# CHLRE_01g042800v5 Divinyl chlorophyllide a 8-vinyl-reductase, chloroplastic in Chlamydomonas reinhardtii

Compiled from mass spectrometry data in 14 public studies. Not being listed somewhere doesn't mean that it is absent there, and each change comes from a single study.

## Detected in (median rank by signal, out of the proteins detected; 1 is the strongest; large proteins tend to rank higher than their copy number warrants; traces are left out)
cultured cells  rank 480 of 2600 (11 studies, middle half 480 to 730)

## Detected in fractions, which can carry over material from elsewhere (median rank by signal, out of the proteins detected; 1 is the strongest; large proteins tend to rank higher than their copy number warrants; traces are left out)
thylakoids, BN-PAGE gel region  rank 100 of 820 (1 study)
cultured cells, membranes  rank 310 of 1800 (1 study)
cultured cells, thylakoids  rank 450 of 2200 (1 study)

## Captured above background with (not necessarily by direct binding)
anti-HA pull-downs of plastid ribosomes (uL5c-HA) from Chlamydomonas reinhardtii CC-1690 cells vs anti-HA pull-downs from Chlamydomonas reinhardtii CC-1690 cells without HA-tagged protein; uL5c-HA pull-down vs untagged control, both after 15 min at 40 °C: 5.3x (n=3)
anti-HA pull-downs of plastid ribosomes (uL5c-HA) from Chlamydomonas reinhardtii CC-1690 cells vs anti-HA pull-downs from Chlamydomonas reinhardtii CC-1690 cells without HA-tagged protein; uL5c-HA pull-down vs untagged control, both after 180 min at 40 °C: 41x (n=3)